Homo sapiens Proteasome-associated protein ECM29 homolog (KIAA0368) [J3KN16]

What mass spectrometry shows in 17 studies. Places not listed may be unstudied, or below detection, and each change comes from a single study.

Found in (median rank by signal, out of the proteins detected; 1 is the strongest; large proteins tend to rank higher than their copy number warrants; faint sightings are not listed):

LM2 cells: #110 of 7400 (1 study)
ARPE-19 cells: #590 of 8300 (1 study)
BT-20 cells: #590 of 8100 (1 study)
kidney tubular epithelial cells: #660 of 9200 (1 study)
iPSC-derived astrocytes (Homo sapiens with JC polyomavirus): #680 of 7600 (1 study)
T2 cells: #560 of 4700 (1 study)
OKF6/TERT1 cells: #580 of 4100 (1 study)
SQ20B cells: #580 of 3200 (1 study)
SCC61 cells: #620 of 3300 (1 study)
T-ALL cells: #980 of 7500 (1 study)
prefrontal cortex: #1300 of 8500 (1 study)
JSQ-3 cells: #900 of 3300 (1 study)
Hs 578T cells: #1500 of 5800 (1 study)
proximal tubular epithelial cells: #1600 of 6400 (1 study)
left atrium: #1500 of 5300 (1 study)
right atrium: #2000 of 5300 (1 study)

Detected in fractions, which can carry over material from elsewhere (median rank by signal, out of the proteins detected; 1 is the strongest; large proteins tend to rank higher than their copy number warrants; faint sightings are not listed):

K562 cells, NP-40-soluble fraction: #460 of 5400 (1 study)

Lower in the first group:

day 4 of differentiation vs day 0 iPSCs, in human Ff-I01 iPSCs differentiated into hepatocyte-like cells in 2D culture: 1.9x (n=2)
day 7 of differentiation vs day 0 iPSCs, in human Ff-I01 iPSCs differentiated into hepatocyte-like cells in 2D culture: 3.4x (n=3)
day 9 of differentiation vs day 0 iPSCs, in human Ff-I01 iPSCs differentiated into hepatocyte-like cells in 2D culture: 3.9x (n=3)
day 11 of differentiation vs day 0 iPSCs, in human Ff-I01 iPSCs differentiated into hepatocyte-like cells in 2D culture: 4.1x (n=3); this study has 3 more such comparisons

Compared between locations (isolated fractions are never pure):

nucleus vs cytosol, resting cells, in Homo sapiens CD4+ T cells: 3.5x lower (n=3)
membrane/organelle fraction vs cytosol, resting cells, in Homo sapiens CD4+ T cells: 2.5x lower (n=3)

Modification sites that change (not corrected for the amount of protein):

S1215 phosphorylation (J3KN16): 8 days vs 0 min of differentiation, in human pluripotent stem cells differentiating into cerebral organoids: 1.8x higher (n=4)
S833 phosphorylation (R4GMY1): lapatinib (24 h) vs DMSO, in human OE19 oesophageal adenocarcinoma cells: 1.7x higher (n=3)